## Mus musculus Kiz (Centrosomal protein kizuna)

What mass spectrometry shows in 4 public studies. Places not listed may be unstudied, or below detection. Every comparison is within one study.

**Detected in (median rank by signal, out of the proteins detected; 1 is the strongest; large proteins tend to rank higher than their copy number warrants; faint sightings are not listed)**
testis — no. 5800 of 9500 (2 studies, 5600 to 6000)

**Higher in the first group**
round spermatids vs late diplotene spermatocytes — sorted male germ cells from mouse testis — 1.9-fold (n=3)

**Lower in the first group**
early diplotene vs late pachytene spermatocytes — sorted male germ cells from mouse testis — 2.1-fold (n=3)
pathogenic Th2 (TSLP + anti-GITR) vs classical Th2 polarisation, in HDAC1 knockout cells — in vitro polarised CD4+ T cells from spleen and lymph nodes of mice — 1.3-fold (n=4)